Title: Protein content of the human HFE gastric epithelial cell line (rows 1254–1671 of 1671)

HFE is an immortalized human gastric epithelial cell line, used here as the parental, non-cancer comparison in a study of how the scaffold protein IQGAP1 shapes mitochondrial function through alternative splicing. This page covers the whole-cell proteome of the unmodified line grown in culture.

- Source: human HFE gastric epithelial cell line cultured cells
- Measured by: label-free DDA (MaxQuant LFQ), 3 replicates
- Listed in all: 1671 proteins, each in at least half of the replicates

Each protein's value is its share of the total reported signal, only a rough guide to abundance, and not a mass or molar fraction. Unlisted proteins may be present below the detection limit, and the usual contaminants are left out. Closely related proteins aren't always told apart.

gene name	amount (ppm)
NMT2	61
POLDIP3	61
GIGYF2	61
PLCB3	61
SPATS2L	61
SPAG9	61
ERLIN1	61
POLR2H	61
STOM	60
PPP2R5D	60
SEPTIN6	60
RPA2	60
ALDH3A2	60
MLEC	59
PPID	59
PSMB8	59
SMAD3	59
DDX39A	59
FAHD1	59
PNPT1	58
CTBP2	58
HK2	58
CRKL	58
RHOG	58
NUP133	58
TRIP12	57
COL5A1	57
SKP1	57
GLB1	57
GPD2	57
SUN2	57
GNPDA1/GNPDA2	57
NCBP1	57
MAP7D1	57
MOB1A/MOB1B	56
STX12	56
PALLD	56
TIMM50	56
ZNF326	56
THOP1	56
SDHB	56
TOP2B	56
TIGAR	56
HSDL2	56
ABCD3	56
STT3A	55
BCAP31	55
CLNS1A	55
MRPL37	55
TBCD	55
SLC25A11	55
PTCD3	55
UNC45A	55
PLRG1	54
USP10	54
SCRN1	54
TMX3	54
ADSL	54
CRAT	54
EPHX1	53
LGALS3BP	53
PELP1	53
ADD1	53
RAB21	53
BLVRA	53
LMO7	53
GNPNAT1	53
SMARCA1	53
IARS2	52
CHLSN	52
SNX1	52
ECH1	52
TBL1XR1	52
CYC1	51
HSP90AB2P	51
PLOD3	51
AHCYL2	51
DTYMK	51
SCFD1	51
WDHD1	51
FBLL1	51
GORASP2	51
NUP50	50
TCOF1	50
PLAA	50
TPP2	50
PRPF3	50
IPO11	50
ASNS	50
VPS4B	49
BAIAP2	49
DNPEP	49
GEMIN5	49
PRKAR2A	49
TBL3	49
GPS1	49
ATP5F1C	49
SACM1L	49
PPP2R1B	49
EXOSC8	48
KLC2	48
SLC30A7	48
ERBIN	48
SRPRA	48
EXOSC10	48
POLR2A	48
COASY	48
SCYL1	48
GMPPB	48
RBM12	48
DIABLO	48
MTHFD1L	47
EML4	47
NUP153	47
MYO18A	47
CPT1A	47
SCAF4	47
CBFB	47
STXBP1	47
FAM50A	46
CLUH	46
LSM3	46
NTMT1	46
BPNT1	46
PCYOX1	46
CTBP1	46
LIMS1	46
CERS2	46
EMC7	46
TIAL1	46
ACAA1	45
ZC3HAV1	45
VRK1	45
WDR12	45
PKN2	45
LSM14B	45
PDS5B	45
NUP43	44
GAPVD1	44
NXF1	44
DLG1	44
UBE2M	44
NHP2	44
ACTR1B	44
RAB32	44
RHOC	44
MRPL44	44
WBP11	43
NAA50	43
OGFR	43
PPP1R8	43
MRPS27	43
EIF2B3	43
MRE11	43
KIF2C	43
ATP6V1C1	42
TNPO3	42
CELF1	42
SART1	42
PFDN2	42
PRP4K	42
PRRC2C	42
TNFAIP8	42
SEC23B	42
DPM1	42
TM9SF2	41
RRP9	41
UROD	41
PDCD11	41
HNRNPLL	41
MRPL38	41
FAHD2A/FAHD2B	41
CDC27	41
DNAJB4	41
TBC1D15	40
ACOT9	40
SCO1	40
RPL7L1	40
TMEM214	39
ABHD10	39
CRTAP	39
SMNDC1	39
UTRN	39
VIL1	39
FDXR	39
DYNLRB1/DYNLRB2	39
CNBP	39
PREP	39
CEBPZ	38
KIF11	38
STAM	38
RRS1	38
CD151	38
MAP2K2	38
EXOSC5	38
ARL8B	38
GGH	38
KRR1	37
NSDHL	37
ETHE1	37
RPS6KA1	37
EIF2AK2	37
NUBP2	37
SERPINE1	37
CARM1	37
PUM3	37
LRPAP1	36
AGFG1	36
TACO1	36
LRP1	36
COX5B	36
STT3B	36
CUTA	36
WDR36	36
SUCLA2	36
MPI	36
AP3M1	36
ADK	36
SYMPK	36
H3BN98	35
HMGCS1	35
NAPRT	35
DLAT	35
ILVBL	35
CNPY2	35
PPAT	35
GMFB	35
PPP6R3	35
SFXN3	35
COPS5	35
MVK	35
FAF1	35
ATP6V1E1	35
LSM4	35
PRPF31	34
IQGAP2	34
SCD	34
COL6A2	34
RRP1B	34
TUBA4A	34
CAVIN3	34
MRPL10	34
SPANXB1/SPANXC/SPANXA1/…	34
ARL6IP5	34
KIFC1	34
NHLRC2	34
ITGA6	34
LAMTOR1	34
NOL11	34
IFT25	33
ANLN	33
NUDCD2	33
HMOX2	33
NDUFA8	33
MTA1	33
POP1	33
MRPS11	33
ELOVL5	33
HGS	32
MRPL49	32
GATAD2B	32
SMARCA4	32
ATG3	32
PCK2	32
DCPS	32
ECI2	32
NRBP1	32
STX5	32
BAX	31
MRPL22	31
NDUFB9	31
DOCK7	31
FHL1	31
UBXN4	31
AKR7A2	31
ARFGEF1	31
LGALS4	31
SF3B6	31
TRIP6	31
CYFIP1	31
NDUFB6	31
MCCC2	31
THOC2	31
PPIE	30
HGD	30
C11orf54	30
SLC1A4	30
PSPH	30
NUP107	29
NIBAN1	29
PNPO	29
DENR	29
HMBS	29
SLC7A5	29
SPR	29
SEH1L	29
ECI1	29
PRIM2	29
PYM1	29
TKFC	29
MRPS7	29
DARS2	29
EIF2B5	29
SNX6	28
IVD	28
DERA	28
HBS1L	28
CAPN5	28
SCARB2	28
ALDH4A1	28
BIN1	28
UGT1A6	28
SEC24D	28
UBAP2	28
ABHD12	27
BRD4	27
CLPTM1	27
RRAS	27
PDE12	27
POLR2C	27
GMDS	27
SMCHD1	27
CAMK2D	27
USP15	27
SMARCE1	27
RPP30	27
SNX3	26
ACADM	26
MFAP1	26
PYCR2	26
RETSAT	26
TFAM	25
BAG6	25
RMDN3	25
PYCR1	25
BUD31	25
GSTK1	25
ATP13A1	25
HEXA	25
SRI	25
CC2D1A	25
ILK	24
GOLGB1	24
LLPH	24
TXNDC9	24
NELFB	24
DCXR	24
HPF1	24
DNAAF5	24
AAK1	24
CISD2	24
OSTF1	23
SRC	23
PTPN11	23
NR3C1	23
ATL2	23
UBA5	23
FADD	23
ERGIC1	23
ACBD3	23
NUFIP2	23
DSG2	23
YARS2	23
LSM12	23
SRSF10	23
PPP6C	22
MRPS31	22
MRPL1	22
TJP2	22
ITGAV	22
LIN7C	22
SF3B5	22
HSPA14	21
ROCK2	21
RANBP3	21
XAB2	20
CTPS2	20
GCLM	20
PFDN5	19
PLS1	19
SH3GLB2	19
ABCC1	19
PRKAA1	19
NDUFB4	19
MACROH2A2	18
RPL35	18
NRDC	18
MORF4L1	18
SUCLG2	18
RFC1	18
JUP	18
FAM91A1	18
ITGB4	18
EXOSC9	17
DIMT1	17
CDK7	16
CWF19L1	16
NOC2L	16
CSK	16
EFL1	16
STRN	16
MYO1E	16
PPM1F	16
AKAP8	15
PCBD1	15
CSNK1A1	15
ADNP	15
FKBP5	15
PRRC1	14
NDUFB5	13
UBLCP1	13
DSP	13
RABL6	12
NDUFA12	12
MSI2	11
EPS8L2	11
POF1B	10
PAFAH1B3	9.3